50S ribosomal protein L23 (rplW) in Rhizobium favelukesii [W6REZ5]

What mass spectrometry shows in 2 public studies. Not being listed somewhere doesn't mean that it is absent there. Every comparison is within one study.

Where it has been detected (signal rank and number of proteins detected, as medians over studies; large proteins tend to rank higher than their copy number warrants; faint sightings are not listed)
- cultured cells: no. 110 of 3300 (1 study)

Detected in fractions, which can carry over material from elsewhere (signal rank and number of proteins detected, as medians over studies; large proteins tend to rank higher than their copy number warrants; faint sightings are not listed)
- cultured cells, membranes: no. 140 of 2800 (1 study)
- cultured cells, cytosol: no. 150 of 1800 (1 study)
- cultured cells, culture medium: no. 290 of 1000 (1 study)